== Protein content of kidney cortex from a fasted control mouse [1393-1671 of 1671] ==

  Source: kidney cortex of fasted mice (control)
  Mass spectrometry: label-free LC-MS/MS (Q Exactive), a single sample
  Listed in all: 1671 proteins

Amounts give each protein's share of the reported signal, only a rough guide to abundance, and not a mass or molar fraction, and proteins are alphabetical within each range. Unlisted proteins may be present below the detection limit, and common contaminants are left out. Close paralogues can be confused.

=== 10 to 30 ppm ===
Abcb8 (Mitochondrial potassium channel ATP-binding subunit); Acsf3 (Malonate--CoA ligase ACSF3, mitochondrial); Afg1l (AFG1-like ATPase); Aldh16a1 (Aldehyde dehydrogenase family 16 member A1); Capn2 (Calpain-2 catalytic subunit); Cbx1 (Chromobox protein homolog 1); Clmn (Calmin); Cpne1/Cpne3 (Copine-1); Cpsf6 (Cleavage and polyadenylation specificity factor subunit 6); Dmtn (Dematin); Emc1 (ER membrane protein complex subunit 1); Emc2 (ER membrane protein complex subunit 2); Fbp2 (Fructose-1,6-bisphosphatase isozyme 2); Gna11/Gna14 (Guanine nucleotide-binding protein subunit alpha-11); Gnai1/Gnat3 (Guanine nucleotide-binding protein G(i) subunit alpha-1); Gprc5c (G-protein coupled receptor family C group 5 member C); Hsph1 (Heat shock protein 105 kDa); Ighg (Ig gamma-2A chain C region, A allele); Itpa (Inosine triphosphate pyrophosphatase).
Lamtor1 (Ragulator complex protein LAMTOR1); Lima1 (LIM domain and actin-binding protein 1); Mboat7 (Membrane-bound acylglycerophosphatidylinositol O-acyltransferase MBOAT7); Mri1 (Methylthioribose-1-phosphate isomerase); Mrpl10 (Large ribosomal subunit protein uL10m); Ncln (BOS complex subunit NCLN); Nln (Neurolysin, mitochondrial); Npepl1 (Probable aminopeptidase NPEPL1); Osbpl8 (Oxysterol-binding protein-related protein 8); Pdlim5 (PDZ and LIM domain protein 5); Pex14 (Peroxisomal membrane protein PEX14); Pfdn5 (Prefoldin subunit 5); Pgp (Glycerol-3-phosphate phosphatase); Plaa (Phospholipase A-2-activating protein); Ppid (Peptidyl-prolyl cis-trans isomerase D); Psmd3 (26S proteasome non-ATPase regulatory subunit 3); Psmd4 (26S proteasome non-ATPase regulatory subunit 4); Ptgr1 (Prostaglandin reductase 1); Purb (Transcriptional regulator protein Pur-beta).
Qars1 (Glutamine--tRNA ligase); Rad23b (UV excision repair protein RAD23 homolog B); Rbbp7 (Histone-binding protein RBBP7); Rbks (Ribokinase); Rcc1 (Regulator of chromosome condensation); Rhoc (Rho-related GTP-binding protein RhoC); Rpl18a (Large ribosomal subunit protein eL20); Scin (Scinderin); Sec22b (Vesicle-trafficking protein SEC22b); Sec23b (Protein transport protein Sec23B); Serpina1a (Alpha-1-antitrypsin 1-1); Serpina1e (Alpha-1-antitrypsin 1-5); Slc25a21 (Mitochondrial 2-oxodicarboxylate carrier); Slco1a6/Slco1a4 (Solute carrier organic anion transporter family member 1A6); Snrnp200 (U5 small nuclear ribonucleoprotein 200 kDa helicase); Snrpd1 (Small nuclear ribonucleoprotein Sm D1); Srprb (Signal recognition particle receptor subunit beta); Stk24/Stk26 (Serine/threonine-protein kinase 24); Tcea1/Tcea2 (Transcription elongation factor A protein 1).
Tmed4 (Transmembrane emp24 domain-containing protein 4); Tom1l2 (TOM1-like protein 2); Trim25 (E3 ubiquitin/ISG15 ligase TRIM25); Trim28 (Transcription intermediary factor 1-beta); Uba52 (Ubiquitin-ribosomal protein eL40 fusion protein); Vars1 (Valine--tRNA ligase); Zmpste24 (CAAX prenyl protease 1 homolog).

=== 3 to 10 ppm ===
Aacs (Acetoacetyl-CoA synthetase); Acsf2 (Medium-chain acyl-CoA ligase ACSF2, mitochondrial); Acss3 (Acyl-CoA synthetase short-chain family member 3, mitochondrial); Adsl (Adenylosuccinate lyase); Afmid (Kynurenine formamidase); Ahcyl1 (S-adenosylhomocysteine hydrolase-like protein 1); Aimp2 (Aminoacyl tRNA synthase complex-interacting multifunctional protein 2); Akr1c13 (Aldo-keto reductase family 1 member C13); Alg13 (UDP-N-acetylglucosamine transferase subunit ALG13); Ankfy1 (Rabankyrin-5); Ap2a1 (AP-2 complex subunit alpha-1); Ap3d1 (AP-3 complex subunit delta-1); Arf3/Arf2 (ADP-ribosylation factor 3); Arf5 (ADP-ribosylation factor 5); Arl6ip5 (PRA1 family protein 3); Atp2b4 (Plasma membrane calcium-transporting ATPase 4); Bax (Apoptosis regulator BAX); Bcl2l1 (Bcl-2-like protein 1); Bcs1l (Mitochondrial chaperone BCS1); Ca4 (Carbonic anhydrase 4); Cab39/Msh2 (Calcium-binding protein 39); Calml4 (Calmodulin-like protein 4).
Cd2ap (CD2-associated protein); Cdhr2 (Cadherin-related family member 2); Cenpv (Centromere protein V); Ces1e (Carboxylesterase 1E); Cgnl1 (Cingulin-like protein 1); Chmp6 (Charged multivesicular body protein 6); Chordc1 (Cysteine and histidine-rich domain-containing protein 1); Ckb (Creatine kinase B-type); Comtd1 (Catechol O-methyltransferase domain-containing protein 1); Cops5 (COP9 signalosome complex subunit 5); Cops8 (COP9 signalosome complex subunit 8); Coro1a (Coronin-1A); Cp (Ceruloplasmin); Cryab (Alpha-crystallin B chain); Crym (Ketimine reductase mu-crystallin); Ctbp1 (C-terminal-binding protein 1); Cutc (Copper homeostasis protein cutC homolog); Cyp2a4 (Cytochrome P450 2A4); Cyp51a1 (Lanosterol 14-alpha demethylase); Dcps (m7GpppX diphosphatase); Ddx17 (Probable ATP-dependent RNA helicase DDX17); Des (Desmin).
Dnajb11 (DnaJ homolog subfamily B member 11); Eefsec (Selenocysteine-specific elongation factor); Eftud2 (116 kDa U5 small nuclear ribonucleoprotein component); Egf (Pro-epidermal growth factor); Eif3m (Eukaryotic translation initiation factor 3 subunit M); Eif4a3 (Eukaryotic initiation factor 4A-III); Eif4g1 (Eukaryotic translation initiation factor 4 gamma 1); Eif5b (Eukaryotic translation initiation factor 5B); Epb41l5/Epb41l4b (Band 4.1-like protein 5); Ephx1 (Epoxide hydrolase 1); Erlin1 (Erlin-1); Fasn (Fatty acid synthase); Fga (Fibrinogen alpha chain); Fhl3 (Four and a half LIM domains protein 3); Gart (Trifunctional purine biosynthetic protein adenosine-3); Gfm2 (Ribosome-releasing factor 2, mitochondrial); Gga1 (ADP-ribosylation factor-binding protein GGA1); Gnaq (Guanine nucleotide-binding protein G(q) subunit alpha); Golph3/Golph3l (Golgi phosphoprotein 3); Gorasp2 (Golgi reassembly-stacking protein 2); Gpt (Alanine aminotransferase 1); Hmgb2 (High mobility group protein B2).
Hspa12a (Heat shock 70 kDa protein 12A); Htra2 (Serine protease HTRA2, mitochondrial); Ipo7 (Importin-7); Isyna1 (Inositol-3-phosphate synthase 1); Itpr1 (Inositol 1,4,5-trisphosphate-gated calcium channel ITPR1); Jup (Junction plakoglobin); Kctd12 (BTB/POZ domain-containing protein KCTD12); Khsrp (Far upstream element-binding protein 2); Klc4 (Kinesin light chain 4); Lamb2 (Laminin subunit beta-2); Lgsn (Lengsin); Lims2 (LIM and senescent cell antigen-like-containing domain protein 2); Lonp2 (Lon protease homolog 2, peroxisomal); Luc7l2 (Putative RNA-binding protein Luc7-like 2); Maob (Amine oxidase [flavin-containing] B); Map4 (Microtubule-associated protein 4); Mapk1/Mapk3 (Mitogen-activated protein kinase 1); Mars1 (Methionine--tRNA ligase, cytoplasmic); Mcat (Malonyl-CoA-acyl carrier protein transacylase, mitochondrial); Mdp1 (Magnesium-dependent phosphatase 1); Mecp2 (Methyl-CpG-binding protein 2); Metap2 (Methionine aminopeptidase 2).
Mrpl46 (Large ribosomal subunit protein mL46); Mtres1 (Mitochondrial transcription rescue factor 1); Mttp (Microsomal triglyceride transfer protein large subunit); Myo1d (Unconventional myosin-Id); Ndufaf3 (NADH dehydrogenase [ubiquinone] 1 alpha subcomplex assembly factor 3); Ndufaf4 (NADH dehydrogenase [ubiquinone] 1 alpha subcomplex assembly factor 4); Nedd4/Nedd4l (E3 ubiquitin-protein ligase NEDD4); Nif3l1 (NIF3-like protein 1); Npepps (Puromycin-sensitive aminopeptidase); Nucb2 (Nucleobindin-2); Nudt8 (Mitochondrial coenzyme A diphosphatase NUDT8); Numa1 (Nuclear mitotic apparatus protein 1); Oxnad1 (Oxidoreductase NAD-binding domain-containing protein 1); Pak2 (Serine/threonine-protein kinase PAK 2); Palld/Mypn (Palladin); Palm (Paralemmin-1); Pecam1 (Platelet endothelial cell adhesion molecule); Pef1 (Peflin); Pex19 (Peroxisomal biogenesis factor 19); Pfas (Phosphoribosylformylglycinamidine synthase); Pfkp (ATP-dependent 6-phosphofructokinase, platelet type); Pgrmc2 (Membrane-associated progesterone receptor component 2).
Ppcs (Phosphopantothenate--cysteine ligase); Ppp2r2a/Ppp2r2b (Serine/threonine-protein phosphatase 2A 55 kDa regulatory subunit B alpha isoform); Prelp (Prolargin); Prkag1/Prkag2 (5'-AMP-activated protein kinase subunit gamma-1); Prpf8 (Pre-mRNA-processing-splicing factor 8); Prps1 (Ribose-phosphate pyrophosphokinase 1); Psmb1 (Proteasome subunit beta type-1); Ptcd3 (Small ribosomal subunit protein mS39); Pxmp4 (Peroxisomal membrane protein 4); Pym1 (Partner of Y14 and mago); Rab11a (Ras-related protein Rab-11A); Rab11fip5 (Rab11 family-interacting protein 5); Rab17 (Ras-related protein Rab-17); Rab35 (Ras-related protein Rab-35); Rab6a (Ras-related protein Rab-6A); Rars2 (Probable arginine--tRNA ligase, mitochondrial); Rbpms (RNA-binding protein with multiple splicing); Rmnd1 (Required for meiotic nuclear division protein 1 homolog); Rnpep (Aminopeptidase B); Rpl3 (Large ribosomal subunit protein uL3); Samd9l (Sterile alpha motif domain-containing protein 9-like); Selenbp2 (Selenium-binding protein 2).
Sephs1 (Selenide, water dikinase 1); Serpinb6/Serpinb1b (Serpin B6); Sgk2/Igfn1 (Serine/threonine-protein kinase Sgk2); Sirt3 (NAD-dependent protein deacetylase sirtuin-3); Slc16a2/Myo1b (Monocarboxylate transporter 8); Slc22a4 (Solute carrier family 22 member 4); Slc25a45 (Solute carrier family 25 member 45); Slc33a1 (Acetyl-coenzyme A transporter 1); Slc5a11 (Sodium/myo-inositol cotransporter 2); Slc5a9 (Sodium/glucose cotransporter 4); Snrpb2/Snrpa (U2 small nuclear ribonucleoprotein B''); Snx4 (Sorting nexin-4); Srp68 (Signal recognition particle subunit SRP68); Srsf4/Srsf5 (Serine/arginine-rich splicing factor 4); Ssb (Lupus La protein homolog); Stam (Signal transducing adapter molecule 1); Stt3b (Dolichyl-diphosphooligosaccharide--protein glycosyltransferase subunit STT3B); Tjp1 (Tight junction protein 1); Tmigd1 (Transmembrane and immunoglobulin domain-containing protein 1); Tnpo1/Tnpo2 (Transportin-1); Tpr (Nucleoprotein TPR); Ubap2l (Ubiquitin-associated protein 2-like).
Ube2m (NEDD8-conjugating enzyme Ubc12); Ugt2b17 (UDP-glucuronosyltransferase 2B17); Upf1 (Regulator of nonsense transcripts 1); Usp14 (Ubiquitin carboxyl-terminal hydrolase 14); Usp9x (Ubiquitin carboxyl-terminal hydrolase 9X); Vac14 (Protein VAC14 homolog); Vbp1 (Prefoldin subunit 3); Vps26b (Vacuolar protein sorting-associated protein 26B); Vps4b (Vacuolar protein sorting-associated protein 4B); Yars1 (Tyrosine--tRNA ligase, cytoplasmic); Yars2 (Tyrosine--tRNA ligase, mitochondrial).

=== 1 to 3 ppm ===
Abcf1 (ATP-binding cassette sub-family F member 1); Acot11 (Acyl-coenzyme A thioesterase 11); Add3 (Gamma-adducin); Afdn (Afadin); Bag6 (Large proline-rich protein BAG6); Cast (Calpastatin); Cdc42bpb (Serine/threonine-protein kinase MRCK beta); Cert1 (Ceramide transfer protein); Col15a1 (Collagen alpha-1(XV) chain); Copg2 (Coatomer subunit gamma-2); Cpt1b (Carnitine O-palmitoyltransferase 1, muscle isoform); Cyp7b1 (Cytochrome P450 7B1); Ecpas (Proteasome adapter and scaffold protein ECM29); Epb41l2 (Band 4.1-like protein 2); Fam98b/Fam98a (Protein FAM98B); Fmr1 (Fragile X messenger ribonucleoprotein 1); Gfpt1/Gfpt2 (Glutamine--fructose-6-phosphate aminotransferase [isomerizing] 1); Gstm7 (Glutathione S-transferase Mu 7); H2ax/H2ac4 (Histone H2AX); Krt8 (Keratin, type II cytoskeletal 8); Macf1 (Microtubule-actin cross-linking factor 1, isoforms 1/2/3/4); Map2k1 (Dual specificity mitogen-activated protein kinase kinase 1); Nup155/Ccnk (Nuclear pore complex protein Nup155); Papss1 (Bifunctional 3'-phosphoadenosine 5'-phosphosulfate synthase 1); Pck2 (Phosphoenolpyruvate carboxykinase [GTP], mitochondrial); Pfkl/Pfkm (ATP-dependent 6-phosphofructokinase, liver type); Pi4ka (Phosphatidylinositol 4-kinase alpha); Ppp6c (Serine/threonine-protein phosphatase 6 catalytic subunit); Ranbp2 (E3 SUMO-protein ligase RanBP2); Rbbp4 (Histone-binding protein RBBP4).
Rbm47 (RNA-binding protein 47); Selenoo (Protein adenylyltransferase SelO, mitochondrial); Smc3 (Structural maintenance of chromosomes protein 3); Srsf6 (Serine/arginine-rich splicing factor 6); Tars1 (Threonine--tRNA ligase 1, cytoplasmic); Tbcb (Tubulin-folding cofactor B); Tmed9 (Transmembrane emp24 domain-containing protein 9); Tmem135 (Transmembrane protein 135); Trpv4 (Transient receptor potential cation channel subfamily V member 4); Uap1 (UDP-N-acetylhexosamine pyrophosphorylase); Xpo7/Ranbp17 (Exportin-7).

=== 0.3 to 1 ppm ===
Crocc (Rootletin); Ddrgk1/Cpa6 (DDRGK domain-containing protein 1); Mtor (Serine/threonine-protein kinase mTOR); Plekha7 (Pleckstrin homology domain-containing family A member 7); Psat1 (Phosphoserine aminotransferase); Ren2 (Renin-2); Tfrc (Transferrin receptor protein 1); Ubr4 (E3 ubiquitin-protein ligase UBR4).

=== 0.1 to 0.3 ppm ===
Syne2 (Nesprin-2).